**Toxoplasma gondii TGGT1_232350, L-lactate dehydrogenase**

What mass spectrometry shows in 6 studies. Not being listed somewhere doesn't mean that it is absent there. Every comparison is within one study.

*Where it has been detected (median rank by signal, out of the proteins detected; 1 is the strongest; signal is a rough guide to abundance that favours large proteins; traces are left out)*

- tachyzoites [no. 7 of 4400 (3 studies, 2 to 11)]
- cultured cells [no. 12 of 2600 (1 study)]

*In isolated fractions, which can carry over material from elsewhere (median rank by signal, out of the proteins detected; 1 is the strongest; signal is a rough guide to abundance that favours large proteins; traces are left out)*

- tachyzoites, secreted proteins [no. 16 of 610 (1 study)]
- tachyzoites, vesicle-depleted supernatant [no. 18 of 510 (1 study)]
- tachyzoites, ectosomes [no. 39 of 230 (1 study)]
- tachyzoites, exosomes [no. 52 of 320 (1 study)]

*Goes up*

- cultured human cells | Toxoplasma gondii infection vs uninfected | 230-fold (n=6)
- Toxoplasma gondii GT1 tachyzoites purified from infected human foreskin fibroblast cultures | iron depletion (deferoxamine) vs control | 1.8-fold (n=3)